Akkermansia muciniphila rpsQ – Small ribosomal subunit protein uS17 [B2UMT0]

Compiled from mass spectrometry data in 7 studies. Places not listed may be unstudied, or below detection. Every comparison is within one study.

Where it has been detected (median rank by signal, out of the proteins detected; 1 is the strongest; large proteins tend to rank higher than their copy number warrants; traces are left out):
cultured cells	#230 of 1300 (5 studies, 69 to 530)
feces (Mus musculus with Bacteroides caecimuris with Akkermansia muciniphila)	#1000 of 3900 (1 study)

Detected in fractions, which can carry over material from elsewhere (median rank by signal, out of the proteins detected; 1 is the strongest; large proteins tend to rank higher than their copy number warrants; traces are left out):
cultured cells, EV-free supernatant	#110 of 1000 (1 study)
cultured cells, extracellular vesicles	#130 of 1200 (1 study)

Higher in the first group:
added Akkermansia muciniphila vs Bacteroides caecimuris alone, in control mice [feces of gnotobiotic mice colonized with Bacteroides caecimuris]: quantified only in wild type, +Akkermansia (n=6)
added Akkermansia muciniphila vs Bacteroides caecimuris alone, in Hsp60-deleted mice [feces of gnotobiotic mice colonized with Bacteroides caecimuris]: quantified only in Hsp60 deletion, +Akkermansia (n=6)